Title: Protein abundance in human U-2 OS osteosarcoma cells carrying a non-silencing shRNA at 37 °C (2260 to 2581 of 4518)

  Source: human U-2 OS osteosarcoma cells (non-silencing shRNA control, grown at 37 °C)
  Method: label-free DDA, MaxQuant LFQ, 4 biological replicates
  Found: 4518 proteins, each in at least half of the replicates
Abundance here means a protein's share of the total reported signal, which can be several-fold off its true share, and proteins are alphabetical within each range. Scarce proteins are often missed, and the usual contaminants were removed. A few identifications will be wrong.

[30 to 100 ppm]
symbol,protein name
ABI2,Abl interactor 2
ACADS,"Short-chain specific acyl-CoA dehydrogenase, mitochondrial"
ADAM10,Disintegrin and metalloproteinase domain-containing protein 10
ADGRE5,Adhesion G protein-coupled receptor E5
ADSS2,Adenylosuccinate synthetase isozyme 2
AGRN,Agrin
AKAP8,A-kinase anchor protein 8
AP1S1,AP-1 complex subunit sigma-1A
AP3S1,AP-3 complex subunit sigma-1
ARID1B,AT-rich interactive domain-containing protein 1B
ARPP19,cAMP-regulated phosphoprotein 19
ATP5ME,"ATP synthase F(0) complex subunit e, mitochondrial"
ATP6V1D,V-type proton ATPase subunit D
ATP6V1F,V-type proton ATPase subunit F
ATP6V1G1,V-type proton ATPase subunit G 1
BDH2,Dehydrogenase/reductase SDR family member 6
BIRC6,Dual E2 ubiquitin-conjugating enzyme/E3 ubiquitin-protein ligase BIRC6
BRAT1,Integrator complex assembly factor BRAT1
BRCC3,Lys-63-specific deubiquitinase BRCC36
BRK1,Protein BRICK1
C11orf98,Uncharacterized protein C11orf98
CAP2,Adenylyl cyclase-associated protein 2
CBFB,Core-binding factor subunit beta
CD47,Leukocyte surface antigen CD47
CDK11B,Cyclin-dependent kinase 11B
CEP43,Centrosomal protein 43
CGGBP1,CGG triplet repeat-binding protein 1
CHCHD6,MICOS complex subunit MIC25
CHD1,Chromodomain-helicase-DNA-binding protein 1
CHD3,Chromodomain-helicase-DNA-binding protein 3
CHERP,Calcium homeostasis endoplasmic reticulum protein
CHMP3,Charged multivesicular body protein 3
CLCC1,Chloride channel CLIC-like protein 1
CLPTM1,Putative lipid scramblase CLPTM1
COMMD5,COMM domain-containing protein 5
COMMD8,COMM domain-containing protein 8
COX7A2L,"Cytochrome c oxidase subunit 7A2-like, mitochondrial"
CPA4,Carboxypeptidase A4
CRNKL1,Crooked neck-like protein 1
CTCF,Transcriptional repressor CTCF
CTTNBP2NL,CTTNBP2 N-terminal-like protein
CUL1,Cullin-1
DCK,Deoxycytidine kinase
DDX52,Probable ATP-dependent RNA helicase DDX52
DNAJC2,DnaJ homolog subfamily C member 2
DPP7,Dipeptidyl peptidase 2
DRAP1,Dr1-associated corepressor
DRG2,Developmentally-regulated GTP-binding protein 2
ECHDC1,Ethylmalonyl-CoA decarboxylase
EIF3K,Eukaryotic translation initiation factor 3 subunit K
EMSY,BRCA2-interacting transcriptional repressor EMSY
EPHA2,Ephrin type-A receptor 2
ERCC6L,DNA excision repair protein ERCC-6-like
ERGIC2,Endoplasmic reticulum-Golgi intermediate compartment protein 2
ERMP1,Endoplasmic reticulum metallopeptidase 1
EXOC1,Exocyst complex component 1
EXOC2,Exocyst complex component 2
EXOC5,Exocyst complex component 5
EXOC6B,Exocyst complex component 6B
FAM114A2,Protein FAM114A2
FNDC3A,Fibronectin type-III domain-containing protein 3A
FSD1,Fibronectin type III and SPRY domain-containing protein 1
GCA,Grancalcin
GHITM,Growth hormone-inducible transmembrane protein
GOLPH3,Golgi phosphoprotein 3
GPHN,Gephyrin
GPX1,Glutathione peroxidase 1
GTF2F1,General transcription factor IIF subunit 1
GTF3C4,General transcription factor 3C polypeptide 4
HAGH,"Hydroxyacylglutathione hydrolase, mitochondrial"
HIBCH,"3-hydroxyisobutyryl-CoA hydrolase, mitochondrial"
HINT2,Adenosine 5'-monophosphoramidase HINT2
HMBS,Porphobilinogen deaminase
HMGN1,Non-histone chromosomal protein HMG-14
HMGN4,High mobility group nucleosome-binding domain-containing protein 4
HMOX1,Heme oxygenase 1
IDH3G,"Isocitrate dehydrogenase [NAD] subunit gamma, mitochondrial"
IFIT5,Interferon-induced protein with tetratricopeptide repeats 5
ILVBL,2-hydroxyacyl-CoA lyase 2
INPPL1,"Phosphatidylinositol 3,4,5-trisphosphate 5-phosphatase 2"
ISG15,Ubiquitin-like protein ISG15
KCTD14,BTB/POZ domain-containing protein KCTD14
KDM1A,Lysine-specific histone demethylase 1A
LAMB3,Laminin subunit beta-3
LARP7,La-related protein 7
LAS1L,Ribosomal biogenesis protein LAS1L
LLGL1,Lethal(2) giant larvae protein homolog 1
LPCAT1,Lysophosphatidylcholine acyltransferase 1
LSM12,Protein LSM12
LSM14B,Protein LSM14 homolog B
LUZP1,Leucine zipper protein 1
LZTFL1,Leucine zipper transcription factor-like protein 1
MAN1A1,"Mannosyl-oligosaccharide 1,2-alpha-mannosidase IA"
MAP2K3,Dual specificity mitogen-activated protein kinase kinase 3
MAPK3,Mitogen-activated protein kinase 3
MAPRE3,Microtubule-associated protein RP/EB family member 3
MCMBP,Mini-chromosome maintenance complex-binding protein
MCU,"Calcium uniporter protein, mitochondrial"
MED13,Mediator of RNA polymerase II transcription subunit 13
MELTF,Melanotransferrin
MFGE8,Lactadherin
MGST3,"Glutathione S-transferase 3, mitochondrial"
MICU1,"Calcium uptake protein 1, mitochondrial"
MLLT11,Protein AF1q
MPC2,Mitochondrial pyruvate carrier 2
MPRIP,Myosin phosphatase Rho-interacting protein
MRPL15,Large ribosomal subunit protein uL15m
MRPL24,Large ribosomal subunit protein uL24m
MRPL4,Large ribosomal subunit protein uL4m
MRPL45,Large ribosomal subunit protein mL45
MRPL47,Large ribosomal subunit protein uL29m
MRPS18B,Small ribosomal subunit protein mS40
MRPS24,Small ribosomal subunit protein uS3m
MRPS26,Small ribosomal subunit protein mS26
MT-CO1,Cytochrome c oxidase subunit 1
MXRA7,Matrix-remodeling-associated protein 7
MYEF2,Myelin expression factor 2
NAA25,"N-alpha-acetyltransferase 25, NatB auxiliary subunit"
NCEH1,Neutral cholesterol ester hydrolase 1
NDUFA6,NADH dehydrogenase [ubiquinone] 1 alpha subcomplex subunit 6
NDUFB11,"NADH dehydrogenase [ubiquinone] 1 beta subcomplex subunit 11, mitochondrial"
NDUFB9,NADH dehydrogenase [ubiquinone] 1 beta subcomplex subunit 9
NDUFS5,NADH dehydrogenase [ubiquinone] iron-sulfur protein 5
NFU1,"NFU1 iron-sulfur cluster scaffold homolog, mitochondrial"
NIP7,60S ribosome subunit biogenesis protein NIP7 homolog
NIPSNAP3A,Protein NipSnap homolog 3A
NMD3,60S ribosomal export protein NMD3
NTPCR,Cancer-related nucleoside-triphosphatase
NUDT1,Oxidized purine nucleoside triphosphate hydrolase
NUP43,Nucleoporin Nup43
NUP88,Nuclear pore complex protein Nup88
OSBPL9,Oxysterol-binding protein-related protein 9
PACSIN3,Protein kinase C and casein kinase substrate in neurons protein 3
PBK,Lymphokine-activated killer T-cell-originated protein kinase
PDHX,"Pyruvate dehydrogenase protein X component, mitochondrial"
PDIA5,Protein disulfide-isomerase A5
PELO,Protein pelota homolog
PI4K2A,Phosphatidylinositol 4-kinase type 2-alpha
PIR,Pirin
PITRM1,"Presequence protease, mitochondrial"
PLD3,5'-3' exonuclease PLD3
POLDIP2,Polymerase delta-interacting protein 2
PPP1CA,Serine/threonine-protein phosphatase PP1-alpha catalytic subunit
PPP2R1B,Serine/threonine-protein phosphatase 2A 65 kDa regulatory subunit A beta isoform
PPP2R5E,Serine/threonine-protein phosphatase 2A 56 kDa regulatory subunit epsilon isoform
PPP6R2,Serine/threonine-protein phosphatase 6 regulatory subunit 2
PTGR2,Prostaglandin reductase 2
PTRH2,"Peptidyl-tRNA hydrolase 2, mitochondrial"
PUM1,Pumilio homolog 1
PURA,Transcriptional activator protein Pur-alpha
RAB4A,Ras-related protein Rab-4A
RAB8A,Ras-related protein Rab-8A
RBM15,RNA-binding protein 15
RCL1,RNA 3'-terminal phosphate cyclase-like protein
RIOX2,Ribosomal oxygenase 2
RNPS1,RNA-binding protein with serine-rich domain 1
RPS6KA1,Ribosomal protein S6 kinase alpha-1
RRAGC/RRAGD,Ras-related GTP-binding protein C
RRP1,Ribosomal RNA processing protein 1 homolog A
SCAMP3,Secretory carrier-associated membrane protein 3
SDAD1,Protein SDA1 homolog
SDSL,Serine dehydratase-like
SEC14L2,SEC14-like protein 2
SH3GLB2,Endophilin-B2
SIGMAR1,Sigma non-opioid intracellular receptor 1
SLC12A2,Solute carrier family 12 member 2
SLC25A19,Mitochondrial thiamine pyrophosphate carrier
SLC25A22/SLC25A18,Mitochondrial glutamate carrier 1
SLC35B2,Adenosine 3'-phospho 5'-phosphosulfate transporter 1
SMARCB1,SWI/SNF-related matrix-associated actin-dependent regulator of chromatin subfamily B member 1
SMG8,Nonsense-mediated mRNA decay factor SMG8
SRBD1,S1 RNA-binding domain-containing protein 1
STEAP3,Metalloreductase STEAP3
TAP1,Antigen peptide transporter 1
TBC1D22A,TBC1 domain family member 22A
TBC1D23,TBC1 domain family member 23
TM9SF1,Transmembrane 9 superfamily member 1
TNS3,Tensin-3
TP53RK,EKC/KEOPS complex subunit TP53RK
TRAM1,Translocating chain-associated membrane protein 1
TUBA4A,Tubulin alpha-4A chain
TXNRD2,"Thioredoxin reductase 2, mitochondrial"
UBXN7,UBX domain-containing protein 7
UTP6,U3 small nucleolar RNA-associated protein 6 homolog
VAMP3,Vesicle-associated membrane protein 3
VAMP7,Vesicle-associated membrane protein 7
VPS25,Vacuolar protein-sorting-associated protein 25
VPS36,Vacuolar protein-sorting-associated protein 36
WASHC5,WASH complex subunit 5
WDR5,WD repeat-containing protein 5
WNK1,Serine/threonine-protein kinase WNK1
YAP1,Transcriptional coactivator YAP1
YIF1A,Protein YIF1A
YTHDC1,YTH domain-containing protein 1
YTHDF1,YTH domain-containing family protein 1
YTHDF2,YTH domain-containing family protein 2
ZC3H11A,Zinc finger CCCH domain-containing protein 11A
ZMYM3,Zinc finger MYM-type protein 3

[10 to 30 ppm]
symbol,protein name
ACSF2,"Medium-chain acyl-CoA ligase ACSF2, mitochondrial"
AGFG1,Arf-GAP domain and FG repeat-containing protein 1
AHCTF1,Protein ELYS
ALDH4A1,"Delta-1-pyrroline-5-carboxylate dehydrogenase, mitochondrial"
ANKS1A,Ankyrin repeat and SAM domain-containing protein 1A
ARHGEF1,Rho guanine nucleotide exchange factor 1
ARMCX3,Armadillo repeat-containing X-linked protein 3
ASCC3,Activating signal cointegrator 1 complex subunit 3
ASPSCR1,Tether containing UBX domain for GLUT4
AUP1,Lipid droplet-regulating VLDL assembly factor AUP1
C19orf53,Leydig cell tumor 10 kDa protein homolog
C8orf82,UPF0598 protein C8orf82
CADM4,Cell adhesion molecule 4
CAMK2G,Calcium/calmodulin-dependent protein kinase type II subunit gamma
CERS2,Ceramide synthase 2
CHP1,Calcineurin B homologous protein 1
CIP2A,Protein CIP2A
CNOT7,CCR4-NOT transcription complex subunit 7
COL4A2,Collagen alpha-2(IV) chain
COPS7B,COP9 signalosome complex subunit 7b
CRELD2,Protein disulfide isomerase CRELD2
CSRP2,Cysteine and glycine-rich protein 2
CTBS,Di-N-acetylchitobiase
CWC27,Spliceosome-associated protein CWC27 homolog
DCTN4,Dynactin subunit 4
DHX57,Putative ATP-dependent RNA helicase DHX57
DSG2,Desmoglein-2
EPB41,Protein 4.1
EPS15,Epidermal growth factor receptor substrate 15
EPS15L1,Epidermal growth factor receptor substrate 15-like 1
FADD,FAS-associated death domain protein
GABARAPL2,Gamma-aminobutyric acid receptor-associated protein-like 2
GALNS,N-acetylgalactosamine-6-sulfatase
GCC2,GRIP and coiled-coil domain-containing protein 2
GIGYF2,GRB10-interacting GYF protein 2
GLMN,Glomulin
GLTP,Glycolipid transfer protein
GNPDA2,Glucosamine-6-phosphate deaminase 2
GTF2E2,Transcription initiation factor IIE subunit beta
GTPBP1,GTP-binding protein 1
HEATR6,HEAT repeat-containing protein 6
HEXIM1,Protein HEXIM1
HK2,Hexokinase-2
HLTF,Helicase-like transcription factor
HPF1,Histone PARylation factor 1
I3L4J1,vesicle-fusing ATPase
ILKAP,Integrin-linked kinase-associated serine/threonine phosphatase 2C
IMP3,U3 small nucleolar ribonucleoprotein protein IMP3
IRF2BPL,Probable E3 ubiquitin-protein ligase IRF2BPL
ISOC2,Isochorismatase domain-containing protein 2
JAGN1,Protein jagunal homolog 1
KIF3A,Kinesin-like protein KIF3A
KIF3B,Kinesin-like protein KIF3B
KLC1,Kinesin light chain 1
L1CAM,Neural cell adhesion molecule L1
LAMC2,Laminin subunit gamma-2
LEMD2,LEM domain-containing protein 2
LIMS1,LIM and senescent cell antigen-like-containing domain protein 1
M0QYT0,RRM domain-containing protein
MAGEA1,Melanoma-associated antigen 1
MAPKAPK2,MAP kinase-activated protein kinase 2
MED23,Mediator of RNA polymerase II transcription subunit 23
METTL3,N(6)-adenosine-methyltransferase catalytic subunit METTL3
MFN2,Mitofusin-2
MRPL50,Large ribosomal subunit protein mL50
MRPS6,Small ribosomal subunit protein bS6m
MSI2,RNA-binding protein Musashi homolog 2
NBN,Nibrin
NDRG1,Protein NDRG1
NDUFA12,NADH dehydrogenase [ubiquinone] 1 alpha subcomplex subunit 12
NDUFA7,NADH dehydrogenase [ubiquinone] 1 alpha subcomplex subunit 7
NDUFAF7,"Protein arginine methyltransferase NDUFAF7, mitochondrial"
NEMF,Ribosome quality control complex subunit NEMF
NFKB1,Nuclear factor NF-kappa-B p105 subunit
NIF3L1,NIF3-like protein 1
NUDT2,Bis(5'-nucleosyl)-tetraphosphatase [asymmetrical]
NUDT9,"ADP-ribose pyrophosphatase, mitochondrial"
NUP58,Nucleoporin p58/p45
OTULIN,Ubiquitin thioesterase otulin
PARD3,Partitioning defective 3 homolog
POLD2,DNA polymerase delta subunit 2
POLR2C,DNA-directed RNA polymerase II subunit RPB3
PPIL4,Peptidyl-prolyl cis-trans isomerase-like 4
PPP4C,Serine/threonine-protein phosphatase 4 catalytic subunit
PPWD1,Peptidylprolyl isomerase domain and WD repeat-containing protein 1
PROCR,Endothelial protein C receptor
PRRC2A,Protein PRRC2A
PTER,N-acetyltaurine hydrolase
QSOX2,Sulfhydryl oxidase 2
RAB21,Ras-related protein Rab-21
RAB32,Ras-related protein Rab-32
RASA1,Ras GTPase-activating protein 1
RB1,Retinoblastoma-associated protein
RBM10,RNA-binding protein 10
RRP7A,Ribosomal RNA-processing protein 7 homolog A
RTN1,Reticulon-1
SCAF4,SR-related and CTD-associated factor 4
SCAMP1,Secretory carrier-associated membrane protein 1
SCO1,"Protein SCO1 homolog, mitochondrial"
SEC24A,Protein transport protein Sec24A
SELENOM,Selenoprotein M
SHC1,SHC-transforming protein 1
SLC1A4,Neutral amino acid transporter A
SLC30A5,Proton-coupled zinc antiporter SLC30A5
SNX18,Sorting nexin-18
SNX27,Sorting nexin-27
STAT2,Signal transducer and activator of transcription 2
STOM,Stomatin
STX5,Syntaxin-5
TAPBP,Tapasin
TBC1D5,TBC1 domain family member 5
THUMPD3,tRNA (guanine(6)-N(2))-methyltransferase THUMP3
TMEM245,Transmembrane protein 245
TMEM65,Transmembrane protein 65
TSG101,Tumor susceptibility gene 101 protein
TXN2,"Thioredoxin, mitochondrial"
UBE4A,Ubiquitin conjugation factor E4 A
UTP11,Probable U3 small nucleolar RNA-associated protein 11
VPS33A,Vacuolar protein sorting-associated protein 33A
WDR33,pre-mRNA 3' end processing protein WDR33
XRCC1,DNA repair protein XRCC1
ZC3H4,Zinc finger CCCH domain-containing protein 4
ZC3HC1,Zinc finger C3HC-type protein 1
ZMYND8,MYND-type zinc finger-containing chromatin reader ZMYND8